## Targeted TCA cycle metabolites in plasma of sedentary adult male F344 rats

These measurements come from plasma of adult male Fischer 344 rats kept as sedentary controls alongside an 8-week progressive treadmill training program. The control rats were placed daily on a treadmill that was not moving. Organic acids of the TCA cycle, together with lactate, glutamate, aspartate and 2-hydroxyglutarate, were quantified by targeted GC-MS with isotope-labelled internal standards.

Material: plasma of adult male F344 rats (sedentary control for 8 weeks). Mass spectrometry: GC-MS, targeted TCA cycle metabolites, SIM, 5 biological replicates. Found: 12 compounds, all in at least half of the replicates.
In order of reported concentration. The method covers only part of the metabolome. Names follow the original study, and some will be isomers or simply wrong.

| rank | metabolite |
| --- | --- |
| 1 | Lactic acid |
| 2 | Citric acid |
| 3 | Glutamic acid |
| 4 | 2-Oxoglutaric acid |
| 5 | Malic acid |
| 6 | Aspartic acid |
| 7 | Succinic acid |
| 8 | Fumaric acid |
| 9 | cis-Aconitic acid |
| 10 | Isocitric acid |
| 11 | 2-Hydroxyglutaric acid |
| 12 | Oxaloacetic acid |

Lactate dominates the panel, followed by citrate and glutamate. The four-carbon cycle intermediates succinate, fumarate and malate, together with the isocitrate and cis-aconitate pair, sit at much lower levels. Oxaloacetate is the least abundant, reflecting its instability and low circulating concentration.